CAR 10:0;OH

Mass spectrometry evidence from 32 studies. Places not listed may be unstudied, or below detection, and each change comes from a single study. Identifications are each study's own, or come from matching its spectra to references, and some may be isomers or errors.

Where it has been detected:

- blood plasma (Homo sapiens) | 11 studies
- blood serum (Mus musculus) | 3 studies
- skeletal muscle (Bos taurus) | 2 studies
- right ventricle (Rattus norvegicus) | 2 studies
- feces (Homo sapiens) | 1 study
- left ventricle (Homo sapiens) | 1 study
- colon (Mus musculus) | 1 study
- spleen (Mus musculus) | 1 study
- lung (Mus musculus) | 1 study
- skeletal muscle (tibialis anterior) (Mus musculus) | 1 study
- skeletal muscle (upper arm) (Mus musculus) | 1 study
- intestinal epithelial cells (Mus musculus) | 1 study
- peripheral blood mononuclear cells (Mus musculus) | 1 study
- spleen macrophages (Mus musculus) | 1 study
- liver macrophages (Mus musculus) | 1 study
- cultured kidney cells (Mus musculus) | 1 study
- heart (Mus musculus) | 1 study
- cecal contents (Mus musculus) | 1 study
- colon mucosa (Mus musculus) | 1 study
- bronchoalveolar lavage fluid (Mus musculus) | 1 study
- gastrocnemius muscle (Mus musculus) | 1 study
- hippocampus (Rattus norvegicus) | 1 study
- gastrocnemius muscle (Rattus norvegicus) | 1 study
- heart (Rattus norvegicus) | 1 study
- kidney (Rattus norvegicus) | 1 study
- lung (Rattus norvegicus) | 1 study
- liver (Rattus norvegicus) | 1 study
- brown adipose tissue (Rattus norvegicus) | 1 study
- white adipose tissue (Rattus norvegicus) | 1 study
- blood plasma (Rattus norvegicus) | 1 study
- feces (microbial community with Homo sapiens) | 1 study

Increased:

- HIV infection on antiretroviral therapy vs HIV-negative, both obese [blood plasma of adult humans]: 1.7x (n=30)
- age 2 months vs birth [feces of infants and young children]: 1.5x (n=40)
- Dars2 knockout vs control, both Dars2 fl/fl mice given tamoxifen [intestinal epithelial cells from the proximal small intestine of adult Dars2 fl/fl mice]: 3.8x (n=8)
- 7 Gy irradiation vs not irradiated, both saline-infused [spleen of mice]: 1.8x (n=4)
- 8 Gy irradiation vs not irradiated, both saline-infused [spleen of mice]: 1.7x (n=4)
- 10 Gy irradiation vs not irradiated, both saline-infused [spleen of mice]: 1.8x (n=4)

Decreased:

- low-dose glucagon infusion 4 h vs before infusion [blood plasma of healthy adults with overweight or obesity]: 1.8x (n=11)
- 11 Gy irradiation vs not irradiated, both after saline infusion [colon of mice]: 2.4x (n=4)
- age 24 months vs birth [feces of infants and young children]: 5.7x (n=40)